**Proteins in the detergent-soluble cytoplasmic fraction of human C-33A cervical carcinoma cells (rows 1–163 of 2293)**

C-33A is an HPV-negative cell line derived from squamous cell carcinoma of the uterine cervix. These cells were transfected with a scrambled control anti-miR, a negative control for experiments that silence microRNA miR-877-3p. They were then lysed in a mild NP-40 buffer, and the soluble supernatant was taken as the cytoplasmic fraction, leaving the insoluble pellet as the nuclear fraction.

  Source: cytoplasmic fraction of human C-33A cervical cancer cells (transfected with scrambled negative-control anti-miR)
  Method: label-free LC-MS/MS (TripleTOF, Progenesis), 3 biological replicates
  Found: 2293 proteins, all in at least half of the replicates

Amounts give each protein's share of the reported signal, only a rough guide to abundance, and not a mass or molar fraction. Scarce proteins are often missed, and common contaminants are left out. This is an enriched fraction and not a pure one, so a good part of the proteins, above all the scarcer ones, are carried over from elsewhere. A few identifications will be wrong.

EEF1A1 (Elongation factor 1-alpha 1): 33000 ppm, annotated in: cytoplasm and nucleus; GAPDH (Glyceraldehyde-3-phosphate dehydrogenase): 31000 ppm, annotated in: cytoplasm and cytosol; HSPA8/HSPA2 (Heat shock cognate 71 kDa protein): 19000 ppm, annotated in: cytoplasm and melanosome; ACTB/ACTG1 (Actin, cytoplasmic 1): 16000 ppm, annotated in: cytoplasm and cytoskeleton; FERMT2 (Fermitin family homolog 2): 16000 ppm, annotated in: cytoplasm and cell cortex; XRCC5 (X-ray repair cross-complementing protein 5): 15000 ppm, annotated in: nucleus and nucleolus; HSPD1 (60 kDa heat shock protein, mitochondrial): 14000 ppm, annotated in: mitochondrion; EEF2 (Elongation factor 2): 14000 ppm, annotated in: cytoplasm and nucleus; ENO1 (Alpha-enolase): 14000 ppm, annotated in: cytoplasm and cell membrane; FASN (Fatty acid synthase): 13000 ppm, annotated in: cytoplasm and melanosome; HSP90AA1/HSP90AA2P/PRKD3 (Heat shock protein HSP 90-alpha): 11000 ppm, annotated in: nucleus and cytoplasm; PPIA (Peptidyl-prolyl cis-trans isomerase A): 10000 ppm, annotated in: cytoplasm and secreted; CSDE1 (Cold shock domain-containing protein E1): 9900 ppm, annotated in: cytoplasm and stress granule; HSP90AB1 (Heat shock protein HSP 90-beta): 9900 ppm, annotated in: cytoplasm and melanosome; PKM/DENND1C (Pyruvate kinase PKM): 9400 ppm, annotated in: cytoplasm and nucleus; LDHA (L-lactate dehydrogenase A chain): 9300 ppm, annotated in: cytoplasm.
TUBB (Tubulin beta chain): 8100 ppm, annotated in: cytoplasm and cytoskeleton; CLTC/CLTCL1/JARID2 (Clathrin heavy chain 1): 6800 ppm, annotated in: cytoplasmic vesicle membrane and membrane; UBA1 (Ubiquitin-like modifier-activating enzyme 1): 6700 ppm, annotated in: cytoplasm and mitochondrion; ANXA2/WFS1 (Annexin A2): 6100 ppm, annotated in: secreted and extracellular space; LDHB (L-lactate dehydrogenase B chain): 5500 ppm, annotated in: cytoplasm and mitochondrion; ATP5F1B (ATP synthase F(1) complex subunit beta, mitochondrial): 5400 ppm, annotated in: mitochondrion; TPI1 (Triosephosphate isomerase): 5400 ppm, annotated in: cytoplasm; VCP (Transitional endoplasmic reticulum ATPase): 5100 ppm, annotated in: cytoplasm and cytosol; RACK1 (Small ribosomal subunit protein RACK1): 4800 ppm, annotated in: cell membrane and cytoplasm; EEF1G (Elongation factor 1-gamma): 4800 ppm; HSPA9 (Stress-70 protein, mitochondrial): 4600 ppm, annotated in: mitochondrion and nucleus; FLNA (Filamin-A): 4500 ppm, annotated in: cytoplasm and cell cortex; HSPA5 (Endoplasmic reticulum chaperone BiP): 4500 ppm, annotated in: endoplasmic reticulum and melanosome; STAT3 (Signal transducer and activator of transcription 3): 4500 ppm, annotated in: cytoplasm and nucleus; GLDC (Glycine dehydrogenase (decarboxylating), mitochondrial): 4500 ppm, annotated in: mitochondrion; CCT8 (T-complex protein 1 subunit theta): 4300 ppm, annotated in: cytoplasm and cytoskeleton.
PGAM1 (Phosphoglycerate mutase 1): 4300 ppm; ALDOA (Fructose-bisphosphate aldolase A): 4200 ppm, annotated in: cytoplasm and myofibril; LRPPRC (Leucine-rich PPR motif-containing protein, mitochondrial): 4200 ppm, annotated in: mitochondrion and nucleus; CCT3/SLMAP (T-complex protein 1 subunit gamma): 4200 ppm, annotated in: cytoplasm; MDH2 (Malate dehydrogenase, mitochondrial): 4100 ppm, annotated in: mitochondrion; HSP90B1 (Endoplasmin): 4000 ppm, annotated in: endoplasmic reticulum and sarcoplasmic reticulum lumen; ATP5F1A/ETNPPL (ATP synthase F(1) complex subunit alpha, mitochondrial): 3900 ppm, annotated in: mitochondrion and cell membrane; RPS27A (Ubiquitin-ribosomal protein eS31 fusion protein): 3800 ppm, annotated in: cytoplasm and nucleus; CSE1L/C5orf22/PANK2/… (Exportin-2): 3800 ppm, annotated in: cytoplasm and nucleus; RPL4 (Large ribosomal subunit protein uL4): 3800 ppm, annotated in: cytoplasm; NCL (Nucleolin): 3700 ppm, annotated in: nucleus and nucleolus; XRCC6 (X-ray repair cross-complementing protein 6): 3700 ppm, annotated in: nucleus and chromosome; CFL1 (Cofilin-1): 3700 ppm, annotated in: nucleus and cytoplasm; PRDX1 (Peroxiredoxin-1): 3500 ppm, annotated in: cytoplasm and melanosome; PFN1 (Profilin-1): 3500 ppm, annotated in: cytoplasm and cytoskeleton; ACLY (ATP-citrate synthase): 3500 ppm, annotated in: cytoplasm and cytosol.
GPI (Glucose-6-phosphate isomerase): 3400 ppm, annotated in: cytoplasm and secreted; CCT5 (T-complex protein 1 subunit epsilon): 3400 ppm, annotated in: cytoplasm and cytoskeleton; TCP1 (T-complex protein 1 subunit alpha): 3200 ppm, annotated in: cytoplasm and cytosol; TKT/TKTL2 (Transketolase): 3100 ppm; PRKDC/JRKL/SNX8 (DNA-dependent protein kinase catalytic subunit): 3100 ppm, annotated in: nucleus and nucleolus; CCT7/SPTLC2 (T-complex protein 1 subunit eta): 3100 ppm, annotated in: cytoplasm; EEF1A2 (Elongation factor 1-alpha 2): 3100 ppm, annotated in: endoplasmic reticulum; CCT2 (T-complex protein 1 subunit beta): 3000 ppm, annotated in: cytoplasm; HNRNPU (Heterogeneous nuclear ribonucleoprotein U): 2900 ppm, annotated in: nucleus and chromosome; P4HB (Protein disulfide-isomerase): 2900 ppm, annotated in: endoplasmic reticulum and melanosome; UCHL1 (Ubiquitin carboxyl-terminal hydrolase isozyme L1): 2900 ppm, annotated in: cytoplasm and endoplasmic reticulum; ATIC (Bifunctional purine biosynthesis protein ATIC): 2800 ppm, annotated in: cytoplasm and cytosol; PGK1 (Phosphoglycerate kinase 1): 2800 ppm, annotated in: cytoplasm and cytosol; CCT4 (T-complex protein 1 subunit delta): 2800 ppm, annotated in: cytoplasm and melanosome; GSTP1 (Glutathione S-transferase P): 2700 ppm, annotated in: cytoplasm and mitochondrion; CALR (Calreticulin): 2700 ppm, annotated in: endoplasmic reticulum and cytoplasm.
RPS8 (Small ribosomal subunit protein eS8): 2700 ppm, annotated in: cytoplasm and membrane; HSPA4 (Heat shock 70 kDa protein 4): 2600 ppm, annotated in: cytoplasm; EIF5A (Eukaryotic translation initiation factor 5A-1): 2600 ppm, annotated in: cytoplasm and nucleus; RPS3 (Small ribosomal subunit protein uS3): 2600 ppm, annotated in: cytoplasm and nucleus; CCT6A (T-complex protein 1 subunit zeta): 2500 ppm, annotated in: cytoplasm; PARK7 (Parkinson disease protein 7): 2500 ppm, annotated in: cell membrane and cytoplasm; PDIA3 (Protein disulfide-isomerase A3): 2500 ppm, annotated in: endoplasmic reticulum and melanosome; RPSA (Small ribosomal subunit protein uS2): 2500 ppm, annotated in: cell membrane and cytoplasm; PAICS (Bifunctional phosphoribosylaminoimidazole carboxylase/phosphoribosylaminoimidazole succinocarboxamide synthetase): 2500 ppm; MAGEA4/MAGEA3/MAGEA6 (Melanoma-associated antigen 4): 2400 ppm; TUFM (Elongation factor Tu, mitochondrial): 2400 ppm, annotated in: mitochondrion; NPM1 (Nucleophosmin): 2400 ppm, annotated in: nucleus and nucleolus; HSPA1A/HSPA1B (Heat shock 70 kDa protein 1A): 2400 ppm, annotated in: cytoplasm and nucleus; RPS9/NIFK (Small ribosomal subunit protein uS4): 2400 ppm, annotated in: cytoplasm and nucleus; TUBA1B/TUBA4A (Tubulin alpha-1B chain): 2400 ppm, annotated in: cytoplasm and cytoskeleton; PEBP1 (Phosphatidylethanolamine-binding protein 1): 2300 ppm, annotated in: cytoplasm.
PGD (6-phosphogluconate dehydrogenase, decarboxylating): 2300 ppm, annotated in: cytoplasm; TRIM28 (Transcription intermediary factor 1-beta): 2300 ppm, annotated in: nucleus; RPLP0 (Large ribosomal subunit protein uL10): 2300 ppm, annotated in: nucleus and cytoplasm; RPL7A (Large ribosomal subunit protein eL8): 2300 ppm, annotated in: cytoplasm; PYGL (Glycogen phosphorylase, liver form): 2200 ppm, annotated in: cytoplasm and cytosol; RPS2 (Small ribosomal subunit protein uS5): 2200 ppm, annotated in: cytoplasm and nucleus; YWHAE/CAPN7 (14-3-3 protein epsilon): 2100 ppm, annotated in: nucleus and cytoplasm; PRDX2 (Peroxiredoxin-2): 2100 ppm, annotated in: cytoplasm; RPS3A (Small ribosomal subunit protein eS1): 2100 ppm, annotated in: cytoplasm and nucleus; PRMT1 (Protein arginine N-methyltransferase 1): 2100 ppm, annotated in: nucleus and nucleoplasm; PHB1 (Prohibitin 1): 2000 ppm, annotated in: mitochondrion and nucleus; PPA1 (Inorganic pyrophosphatase): 2000 ppm, annotated in: cytoplasm; YWHAZ/GMEB1 (14-3-3 protein zeta/delta): 2000 ppm, annotated in: cytoplasm and melanosome; NARS1 (Asparagine--tRNA ligase, cytoplasmic): 2000 ppm, annotated in: cytoplasm; KPNB1 (Importin subunit beta-1): 2000 ppm, annotated in: cytoplasm and nucleus; HNRNPA1 (Heterogeneous nuclear ribonucleoprotein A1): 2000 ppm, annotated in: nucleus and cytoplasm.
PDIA4 (Protein disulfide-isomerase A4): 2000 ppm, annotated in: endoplasmic reticulum and melanosome; ALDH7A1 (Alpha-aminoadipic semialdehyde dehydrogenase): 1900 ppm, annotated in: cytoplasm and cytosol; GART (Trifunctional purine biosynthetic protein adenosine-3): 1900 ppm; RPL12 (Large ribosomal subunit protein uL11): 1900 ppm, annotated in: cytoplasm; AHCY (Adenosylhomocysteinase): 1900 ppm, annotated in: cytoplasm and melanosome; NAP1L1 (Nucleosome assembly protein 1-like 1): 1800 ppm, annotated in: nucleus and melanosome; RPL3 (Large ribosomal subunit protein uL3): 1800 ppm, annotated in: nucleus and nucleolus; PSMA7 (Proteasome subunit alpha type-7): 1800 ppm, annotated in: cytoplasm and nucleus; RPL5 (Large ribosomal subunit protein uL18): 1800 ppm, annotated in: cytoplasm and nucleus; PTBP1/PTBP3 (Polypyrimidine tract-binding protein 1): 1800 ppm, annotated in: nucleus; RPS4X (Small ribosomal subunit protein eS4, X isoform): 1800 ppm, annotated in: cytoplasm and nucleus; IMPDH2 (Inosine-5'-monophosphate dehydrogenase 2): 1700 ppm, annotated in: cytoplasm and nucleus; SPTAN1/GDAP1 (Spectrin alpha chain, non-erythrocytic 1): 1700 ppm, annotated in: cytoplasm and cytoskeleton; DYNC1H1 (Cytoplasmic dynein 1 heavy chain 1): 1700 ppm, annotated in: cytoplasm and cytoskeleton; VDAC1 (Non-selective voltage-gated ion channel VDAC1): 1700 ppm, annotated in: mitochondrion and cell membrane; RPL7 (Large ribosomal subunit protein uL30): 1700 ppm, annotated in: cytoplasm.
PA2G4 (Proliferation-associated protein 2G4): 1700 ppm, annotated in: cytoplasm and nucleus; PABPC1 (Polyadenylate-binding protein 1): 1700 ppm, annotated in: cytoplasm and stress granule; CAND1/CASP9/ZSWIM6 (Cullin-associated NEDD8-dissociated protein 1): 1700 ppm, annotated in: cytoplasm and nucleus; PHB2 (Prohibitin-2): 1600 ppm, annotated in: mitochondrion and cytoplasm; RPL10A (Large ribosomal subunit protein uL1): 1600 ppm, annotated in: cytoplasm; CKAP5/DSN1 (Cytoskeleton-associated protein 5): 1600 ppm, annotated in: cytoplasm and cytoskeleton; PPIB/PPIC (Peptidyl-prolyl cis-trans isomerase B): 1600 ppm, annotated in: virion and endoplasmic reticulum; XPO1 (Exportin-1): 1600 ppm, annotated in: cytoplasm and nucleus; PCBP1 (Poly(rC)-binding protein 1): 1600 ppm, annotated in: nucleus and cytoplasm; EPRS1 (Bifunctional glutamate/proline--tRNA ligase): 1600 ppm, annotated in: cytoplasm and cytosol; CANX/CDK16 (Calnexin): 1600 ppm, annotated in: endoplasmic reticulum and mitochondrion; PRDX6 (Peroxiredoxin-6): 1600 ppm, annotated in: cytoplasm and lysosome; AARS1 (Alanine--tRNA ligase, cytoplasmic): 1600 ppm, annotated in: cytoplasm and nucleus; RPS16 (Small ribosomal subunit protein uS9): 1600 ppm, annotated in: cytoplasm and nucleus; DDX5 (Probable ATP-dependent RNA helicase DDX5): 1600 ppm, annotated in: nucleus and nucleolus; PSMD2/ITGAM (26S proteasome non-ATPase regulatory subunit 2): 1500 ppm.
PCNA (Proliferating cell nuclear antigen): 1500 ppm, annotated in: nucleus; RPL18 (Large ribosomal subunit protein eL18): 1500 ppm, annotated in: cytoplasm and cytosol; STIP1 (Stress-induced-phosphoprotein 1): 1500 ppm, annotated in: cytoplasm and nucleus; CACYBP (Calcyclin-binding protein): 1500 ppm, annotated in: nucleus and cytoplasm; MYH10 (Myosin-10): 1500 ppm, annotated in: cell projection and lamellipodium; IPO7 (Importin-7): 1500 ppm, annotated in: cytoplasm and nucleus; CAD (Multifunctional protein CAD): 1400 ppm, annotated in: cytoplasm and nucleus; C1QBP (Complement component 1 Q subcomponent-binding protein, mitochondrial): 1400 ppm, annotated in: mitochondrion and nucleus; GDI2 (Rab GDP dissociation inhibitor beta): 1400 ppm, annotated in: cytoplasm and membrane; RPL9 (Large ribosomal subunit protein uL6): 1400 ppm, annotated in: cytoplasm; PPP2R1A (Serine/threonine-protein phosphatase 2A 65 kDa regulatory subunit A alpha isoform): 1400 ppm, annotated in: cytoplasm and nucleus; LTA4H (Leukotriene A-4 hydrolase): 1400 ppm, annotated in: cytoplasm; RPS5 (Small ribosomal subunit protein uS7): 1400 ppm, annotated in: cytoplasm and nucleus; MTHFD1 (C-1-tetrahydrofolate synthase, cytoplasmic): 1400 ppm, annotated in: cytoplasm; IARS1 (Isoleucine--tRNA ligase, cytoplasmic): 1400 ppm, annotated in: cytoplasm and cytosol; PDIA6 (Protein disulfide-isomerase A6): 1400 ppm, annotated in: endoplasmic reticulum and cell membrane.
ILF2 (Interleukin enhancer-binding factor 2): 1400 ppm, annotated in: nucleus and nucleolus; GOT2 (Aspartate aminotransferase, mitochondrial): 1300 ppm, annotated in: mitochondrion and cell membrane; RPL13 (Large ribosomal subunit protein eL13): 1300 ppm, annotated in: cytoplasm; MDH1 (Malate dehydrogenase, cytoplasmic): 1300 ppm, annotated in: cytoplasm and cytosol; PHGDH (D-3-phosphoglycerate dehydrogenase): 1300 ppm; WDR1 (WD repeat-containing protein 1): 1300 ppm, annotated in: cytoplasm and cytoskeleton; SF3B3 (Splicing factor 3B subunit 3): 1300 ppm, annotated in: nucleus; DHX9 (ATP-dependent RNA helicase A): 1300 ppm, annotated in: nucleus and nucleoplasm; EIF3A (Eukaryotic translation initiation factor 3 subunit A): 1300 ppm, annotated in: cytoplasm; RPS13 (Small ribosomal subunit protein uS15): 1300 ppm, annotated in: cytoplasm and nucleus; ALDH1A1 (Aldehyde dehydrogenase 1A1): 1300 ppm, annotated in: cytoplasm and cytosol; DNAJA1 (DnaJ homolog subfamily A member 1): 1200 ppm, annotated in: membrane and cytoplasm; MIF (Macrophage migration inhibitory factor): 1200 ppm, annotated in: secreted and cytoplasm; TRAP1 (Heat shock protein 75 kDa, mitochondrial): 1200 ppm, annotated in: mitochondrion; HADHA (Trifunctional enzyme subunit alpha, mitochondrial): 1200 ppm, annotated in: mitochondrion; CS (Citrate synthase, mitochondrial): 1200 ppm, annotated in: mitochondrion.
RPL24 (Large ribosomal subunit protein eL24): 1200 ppm, annotated in: cytoplasm; RPS11 (Small ribosomal subunit protein uS17): 1200 ppm, annotated in: cytoplasm and nucleus; HNRNPA2B1 (Heterogeneous nuclear ribonucleoproteins A2/B1): 1200 ppm, annotated in: nucleus and nucleoplasm.

Translation elongation factors (EEF1A1, EEF2), glycolytic enzymes (GAPDH, ENO1, PKM, LDHA, TPI1, ALDOA) and chaperones (HSPA8, HSP90, HSPD1, CCT subunits) dominate the top of the list, as expected for a cytosolic extract. The detergent supernatant is a crude fraction, and it also carries mitochondrial proteins such as ATP synthase subunits and HSPA9, and nuclear-shuttling proteins such as XRCC5 and nucleolin.